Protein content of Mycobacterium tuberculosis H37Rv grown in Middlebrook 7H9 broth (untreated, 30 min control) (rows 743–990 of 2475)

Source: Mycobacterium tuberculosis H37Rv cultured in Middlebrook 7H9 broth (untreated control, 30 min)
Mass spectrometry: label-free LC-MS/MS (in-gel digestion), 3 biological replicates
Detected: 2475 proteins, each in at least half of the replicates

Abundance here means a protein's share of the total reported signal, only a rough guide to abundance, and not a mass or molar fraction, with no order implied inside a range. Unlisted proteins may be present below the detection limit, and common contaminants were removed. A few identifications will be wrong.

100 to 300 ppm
Alpha-(1->3)-arabinofuranosyltransferase (aftC) [P9WMZ7]
Alkyl hydroperoxide reductase E (ahpE) [P9WIE3]
Alanine dehydrogenase (ald) [P9WQB1]
Probable aldehyde dehydrogenase AldC (aldC) [O33340]
Possible N-acyl-L-amino acid amidohydrolase AmiA1 (N-acyl-L-amino acid aminohydrolase) (amiA1) [L7N663]
Putative amidase AmiA2 (amiA2) [P9WQ99]
N-acetyl-gamma-glutamyl-phosphate reductase (argC) [P9WPZ9]
Acetylornithine aminotransferase (argD) [P9WPZ7]
Argininosuccinate lyase (argH) [P9WPY7]
Hydrophilic compounds import ATP-binding/permease protein BacA (bacA) [P9WQI9]
Putative peroxiredoxin Rv1608c (bcpB) [P9WID9]
Biotin synthase (bioB) [P9WPQ7]
Beta-lactamase (blaC) [P9WKD3]
Putative non-heme bromoperoxidase BpoC (bpoC) [P9WNH1]
Carboxylic acid reductase (car) [Q50631]
CinA-like protein (cinA) [P9WPE3]
Citrate lyase subunit beta-like protein (citE) [P9WPE1]
Possible cobyric acid synthase CobQ2 (cobQ2) [I6XI14]
Probable cysteine desulfurase (csd) [P9WQ69]
Probable cytochrome c oxidase subunit 3 (ctaE) [P9WP67]
Carboxylesterase Culp1 (cut7) [P9WP43]
N-acetylmuramoyl-L-alanine amidase CwlM (cwlM) [L7N653]
Probable component linked with the assembly of cytochrome transport transmembrane ATP-binding protein ABC transporter CydD (cydD) [O06138]
Putative cytochrome P450 138 (cyp138) [P9WPM3]
3'-phosphoadenosine 5'-phosphate phosphatase (cysQ) [P9WKJ1]
D-alanine--D-alanine ligase (ddl) [P9WP31]
Peptide deformylase (def) [P9WIJ3]
Decaprenylphosphoryl-beta-D-ribose oxidase (dprE1) [P9WJF1]
Probable tRNA-dihydrouridine synthase (dus) [P9WNS7]
Deoxyuridine 5'-triphosphate nucleotidohydrolase (dut) [P9WNS5]
1-deoxy-D-xylulose-5-phosphate synthase (dxs) [P9WNS3]
ESX-5 secretion system protein EccA5 (eccA5) [P9WPI1]
ESX-1 secretion system protein EccCa1 (eccCa1) [P9WNB3]
ESX-1 secretion system protein EccCb1 (eccCb1) [P9WNB1]
Probable enoyl-CoA hydratase EchA14 (echA14) [P9WNN5]
Probable enoyl-CoA hydratase EchA15 (Enoyl hydrase) (Unsaturated acyl-CoA hydratase) (Crotonase) (echA15) [I6YA03]
Probable arabinosyltransferase A (embA) [P9WNL9]
Type 1 encapsulin shell protein (enc) [I6WZG6]
GDP-L-fucose synthase (epiA) [P71791]
ESX-1 secretion-associated protein EspK (espK) [P9WJC1]
FAD-containing monooxygenase EthA (ethA) [P9WNF9]
Steroid 3-ketoacyl-CoA thiolase FadA6 (fadA6) [I6XHJ3]
Long-chain-fatty-acid--CoA ligase FadD13 (fadD13) [P9WQ37]
Probable medium chain fatty-acid-CoA ligase FadD14 (Fatty-acid-CoA synthetase) (Fatty-acid-CoA synthase) (fadD14) [O53406]
Long-chain-fatty-acid--AMP ligase FadD23 (fadD23) [P9WQ47]
Probable fatty-acid-CoA ligase FadD5 (Fatty-acid-CoA synthetase) (Fatty-acid-CoA synthase) (fadD5) [O07411]
Probable acyl-CoA dehydrogenase FadE8 (fadE8) [I6X9J0]
Probable NADPH dependent 2,4-dienoyl-CoA reductase FadH (2,4-dienoyl coenzyme A reductase) (4-enoyl-CoA reductase) (fadH) [O50431]
HTH-type transcriptional activator FasR (fasR) [O05858]
Bifunctional F420 biosynthesis protein FbiB (fbiB) [P9WP79]
Diacylglycerol acyltransferase/mycolyltransferase Ag85C (fbpC) [P9WQN9]
Probable FEIII-dicitrate-binding periplasmic lipoprotein FecB (fecB) [O53291]
Dihydrofolate synthase/folylpolyglutamate synthase (folC) [I6Y0R5]
4-aminobutyrate aminotransferase (gabT) [P9WQ79]
UDP-glucose 4-epimerase (galE1) [P9WN67]
UTP--glucose-1-phosphate uridylyltransferase (galU) [O05576]
Galactofuranosyltransferase GlfT1 (glfT1) [P9WMX3]
Alpha-1,4-glucan:maltose-1-phosphate maltosyltransferase (glgE) [P9WQ17]
Phosphoglucosamine mutase (glmM) [P9WN41]
Bifunctional protein GlmU (glmU) [P9WMN3]
Probable glycerophosphodiester phosphodiesterase 2 (glpQ2) [O07244]
Glutamate synthase [NADPH] large chain (gltB) [P96218]
Acid phosphatase (gpm2) [Q6MWZ7]
Glutamyl-tRNA reductase (hemA) [P9WMP7]
Histidinol dehydrogenase (hisD) [P9WNW9]
ATP phosphoribosyltransferase (hisG) [P9WMN1]
Hypoxanthine-guanine phosphoribosyltransferase (hpt) [P9WHQ9]
Flavin-dependent monooxygenase, oxygenase subunit HsaA (hsaA) [P9WJA1]
4,5:9,10-diseco-3-hydroxy-5,9,17-trioxoandrosta-1(10),2-diene-4-oate hydrolase (hsaD) [P9WNH5]
2-heptyl-1-hydroxyquinolin-4(1H)-one methyltransferase (htm) [P9WKL5]
Uncharacterized protein (I6YCP0)
Isoleucine--tRNA ligase (ileS) [P9WFV3]
Acetolactate synthase large subunit IlvG (ilvG) [P9WG39]
Isoniazid-induced protein IniC (iniC) [P9WJ95]
Signal peptidase I (lepB) [P9WKA1]
3-isopropylmalate dehydratase large subunit (leuC) [P9WQF5]
Probable lipase LipD (lipD) [P95290]
Esterase LipI (lipI) [P71668]
Beta-hexosaminidase LpqI (lpqI) [L7N6B0]
Possible lipoprotein LprC (lprC) [O86337]
Diaminopimelate decarboxylase (lysA) [P9WIU7]
Methionine aminopeptidase 2 (map) [P9WK19]
Methionine aminopeptidase 1 (map-1) [P9WK21]
Nucleoside triphosphate pyrophosphohydrolase (mazG) [P96379]
Mce-family protein Mce1A (mce1A) [Q79FZ9]
Mce-family protein Mce1C (mce1C) [O07415]
Putative isochorismate synthase MenF (menF) [P9WFW9]
Methionine--tRNA ligase (metG) [P9WFU5]
O-succinylhomoserine sulfhydrylase (metZ) [P9WGB5]
Pre-mycofactocin synthase (mftD) [P9WND7]
Molybdopterin molybdenumtransferase 1 (moeA1) [P9WJQ7]
MPT51/MPB51 antigen (mpt51) [P9WQN7]
Transcriptional regulator MraZ (mraZ) [P9WJN9]
Probable restriction system protein Mrr (mrr) [I6Y9K2]
Large-conductance mechanosensitive channel (mscL) [P9WJN5]
Mycothione reductase (mtr) [P9WHH3]
UDP-N-acetylmuramoyl-tripeptide--D-alanyl-D-alanine ligase (murF) [P9WJL1]
Glutamine-dependent NAD(+) synthetase (nadE) [P9WJJ3]
Nitrate reductase alpha subunit (narG) [P9WJQ3]
Probable transcriptional regulatory protein NarL (narL) [P9WGM5]
R2-like ligand binding oxidase (nrdB) [P9WH69]
Transcriptional repressor NrdR (nrdR) [P9WIZ1]
Transcription antitermination protein NusB (nusB) [P9WIV1]
GTPase Obg (obg) [P9WMT1]
Putative OXPP cycle protein OpcA (opcA) [O06813]
Trehalose-6-phosphate synthase (otsA) [P9WN11]
Phosphatidylinositol mannoside acyltransferase (patA) [P9WMB5]
6-phosphogluconolactonase (pgl) [P9WQP5]
Probable phosphoglucomutase PgmA (Glucose phosphomutase) (PGM) (pgmA) [I6Y2G3]
Prephenate dehydratase (pheA) [P9WIC3]
Serine/threonine-protein kinase PknB (pknB) [P9WI81]
Probable phosphomannomutase PmmA (PMM) (Phosphomannose mutase) (pmmA) [O86374]
Polyphosphate kinase (ppk) [P9WHV9]
Phenolphthiocerol/phthiocerol polyketide synthase subunit E (ppsE) [P9WQE1]
Exopolyphosphatase 1 (ppx1) [P9WHV5]
Phosphatidylserine decarboxylase proenzyme (psd) [P9WHQ5]
Serine/threonine protein phosphatase PstP (pstP) [P9WHW5]
Triple specificity protein phosphatase PtpB (ptpB) [I6WXK4]
Prokaryotic ubiquitin-like protein Pup (pup) [P9WHN5]
Phosphoribosylglycinamide formyltransferase (purN) [P9WHM5]
Phosphoribosylformylglycinamidine synthase subunit PurS (purS) [I6Y8S6]
Formate-dependent phosphoribosylglycinamide formyltransferase (purT) [P95197]
CTP synthase (pyrG) [P9WHK7]
PE family protein PPE60 (Q6MWX1)
Probable ATP-dependent RNA helicase RhlE (rhlE) [O05855]
Riboflavin biosynthesis protein RibBA (ribBA) [P9WHF1]
Riboflavin synthase (ribE) [P9WK35]
Copper-sensing transcriptional repressor RicR (ricR) [O07434]
Ribosome maturation factor RimP (rimP) [P9WH17]
Glucose-1-phosphate thymidylyltransferase (rmlA) [P9WH13]
Ribonuclease PH (rph) [P9WGZ7]
Large ribosomal subunit protein bL31 (rpmE) [P9WHA1]
Large ribosomal subunit protein bL33B (rpmG2) [P9WH95]
Uncharacterized ABC transporter permease Rv0072 (Rv0072) [P9WG17]
Uncharacterized protein Rv0080 (Rv0080) [P9WMA5]
Uncharacterized HTH-type transcriptional regulator Rv0081 (Rv0081) [P9WMI7]
Uncharacterized protein (Rv0108c) [O53630]
Conserved protein (Rv0140) [P96817]
Probable conserved Mce associated protein (Rv0177) [O07421]
Probable conserved Mce associated membrane protein (Rv0178) [O07422]
Catechol O-methyltransferase (Rv0187) [O07431]
Conserved protein (Rv0360c) [O06310]
Possible conserved membrane protein (Rv0412c) [P96258]
Putative glutamate--cysteine ligase 2 (Rv0433) [P9WPK9]
Putative conserved ATPase (Rv0435c) [P96281]
Conserved protein (Rv0443) [O53728]
Uncharacterized HTH-type transcriptional regulator Rv0474 (Rv0474) [P9WMH9]
Uncharacterized oxidoreductase Rv0484c (Rv0484c) [P9WGR5]
Uncharacterized protein Rv0497 (Rv0497) [P9WKU3]
Conserved protein (Rv0523c) [O06389]
Neutral ceramidase (Rv0669c) [O06769]
Uncharacterized oxidoreductase Rv0769 (Rv0769) [P9WGQ9]
Transcriptional regulatory protein (Rv0818) [O53830]
Conserved protein (Rv0911) [I6XA34]
2,4-diaminopentanoate dehydrogenase C-terminal domain-containing protein (Rv0926c) [I6WZS8]
Uncharacterized oxidoreductase Rv0927c (Rv0927c) [P9WGQ5]
Uncharacterized protein Rv0968 (Rv0968) [P9WKL9]
Conserved protein (Rv1117) [O06569]
Conserved protein (Rv1156) [O06554]
Multidrug efflux system ATP-binding protein Rv1218c (Rv1218c) [O86311]
Conserved protein (Rv1232c) [O86315]
Probable transmembrane protein (Rv1234) [O50451]
Uncharacterized protein Rv1276c (Rv1276c) [P9WGF9]
Corrinoid adenosyltransferase (Rv1314c) [P9WP99]
Putative transferase (Rv1377c) [P71805]
Ligand-binding SRPBCC domain-containing protein (Rv1443c) [O06816]
Membrane protein Rv1476 (Rv1476) [O53167]
Probable membrane protein (Rv1508c) [P71787]
Probable nonspecific lipid-transfer protein (Rv1627c) [O06144]
UPF0434 protein Rv1684 (Rv1684) [O33186]
Uncharacterized protein Rv1708 (Rv1708) [P9WLT1]
ABC transporter ATP-binding/permease protein Rv1747 (Rv1747) [O65934]
Conserved protein (Rv1769) [O06802]
Putative S-adenosyl-L-methionine-dependent methyltransferase Rv1896c (Rv1896c) [P9WFH7]
Uncharacterized protein Rv1899c (Rv1899c) [P9WK29]
Uncharacterized protein Rv2067c (Rv2067c) [P9WLL9]
Possible flavoprotein (Rv2251) [L0TBR2]
Conserved protein (Rv2257c) [O53531]
Metallo-beta-lactamase domain-containing protein (Rv2260) [O53534]
Uncharacterized protein Rv2305 (Rv2305) [P9WLD1]
Conserved protein (Rv2314c) [P71898]
Trehalase (Rv2402) [P71741]
Conserved protein (Rv2410c) [P71733]
Uncharacterized protein Rv2411c (Rv2411c) [P9WLA9]
AAA+ ATPase domain-containing protein (Rv2426c) [P71922]
Putative peptidoglycan hydrolase Rv2525c (Rv2525c) [I6XEI5]
Uncharacterized protein Rv2558 (Rv2558) [P9WLA3]
Uncharacterized protein Rv2581c (Rv2581c) [P9WMW3]
Conserved protein (Rv2694c) [O07196]
Conserved alanine and leucine rich protein (Rv2714) [I6YA29]
Putative envelope-preserving system protein Rv2743c (Rv2743c) [I6YA50]
S-adenosyl-L-methionine-dependent methyltransferase (Rv2751) [I6YEA3]
Probable alanine rich hydrolase (Rv2765) [I6XF92]
Conserved protein (Rv2778c) [I6Y1P2]
Uncharacterized protein Rv2901c (Rv2901c) [P9WL27]
Conserved protein (Rv2955c) [P95137]
Conserved protein (Rv3046c) [I6YF16]
Probable transcriptional regulatory protein (Probably AsnC-family) (Rv3050c) [I6XG13]
Possible transcriptional regulatory protein (Probably TetR-family) (Rv3058c) [P95100]
Putative diacyglycerol O-acyltransferase Rv3087 (Rv3087) [P9WKB1]
Conserved protein (Rv3091) [I6YB49]
Hypothetical oxidoreductase (Rv3093c) [O05772]
Putative aminoglycoside phosphotransferase (Rv3168) [P9WI99]
Probable mycobacterial cidal antitoxin Rv3188 (Rv3188) [O53334]
Uncharacterized protein (Rv3196A) [L7N668]
Possible SOJ/para-related protein (Rv3213c) [O05853]
Conserved protein (Rv3256c) [O05899]
Probable fatty acyl-CoA transferase Rv3272 (Rv3272) [P96877]
Histidine kinase (Rv3365c) [Q93IG6]
Uncharacterized protein (Rv3415c) [I6YG27]
Conserved protein (Rv3438) [I6X7B3]
Conserved protein (Rv3463) [I6X7D4]
Probable short-chain type dehydrogenase/reductase (Rv3485c) [O06348]
Acetoacetate decarboxylase (Rv3519) [O53564]
HTH-type transcriptional regulator Rv3575c (Rv3575c) [P96857]
Carboxypeptidase Rv3627c (Rv3627c) [O06380]
Uncharacterized protein Rv3633 (Rv3633) [P9WI89]
Conserved protein (Rv3719) [O69686]
Probable oxidoreductase (Rv3777) [P72043]
Putative Rieske 2Fe-2S iron-sulfur protein Rv3818 (Rv3818) [P9WH21]
Probable conserved membrane protein (Rv3888c) [O05456]
L-serine dehydratase (sdaA) [P9WGT5]
Protein translocase subunit SecD (secD) [P9WGP1]
Protein translocase subunit SecE (secE) [P9WGN7]
Protein translocase subunit SecF (secF) [P9WGN9]
Protein translocase subunit SecY (secY) [P9WGN3]
Phosphoserine phosphatase SerB1 (serB1) [P9WGJ3]
ECF RNA polymerase sigma factor SigK (sigK) [P9WGH7]
Chromosome partition protein Smc (smc) [P9WGF3]
Putative thiosulfate sulfurtransferase SseB (sseB) [P9WHF5]
Trehalose 2-sulfotransferase (stf0) [O53699]
Trehalose import ATP-binding protein SugC (sugC) [P9WQI3]
Probable acyl-CoA thioesterase II TesB2 (TEII) (tesB2) [I6X4S7]
Flavin-dependent thymidylate synthase (thyX) [P9WG57]
Trk system potassium uptake protein TrkA (trkA) [P9WFZ3]
tRNA (adenine(58)-N(1))-methyltransferase TrmI (trmI) [P9WFZ1]
Anthranilate synthase component 1 (trpE) [P9WFX3]
Possible GTP-binding translation elongation factor TypA (Tyrosine phosphorylated protein A) (GTP-binding protein) (typA) [O06563]
Tyrosine--tRNA ligase (tyrS) [P9WFT1]
Uracil-DNA glycosylase (ung) [P9WFQ9]
Urease accessory protein UreG (ureG) [P9WFE3]
Putative antitoxin VapB10 (vapB10) [P9WLZ1]
Antitoxin VapB47 (vapB47) [P9WF23]
Ribonuclease VapC10 (vapC10) [P9WFA7]
Vesiculogenesis and immune response regulator (virR) [P96277]
Ribosome-binding ATPase YchF (ychF) [O53459]
Membrane protein insertase YidC (yidC) [P9WIT5]
Glucose-6-phosphate 1-dehydrogenase 2 (zwf2) [P9WN73]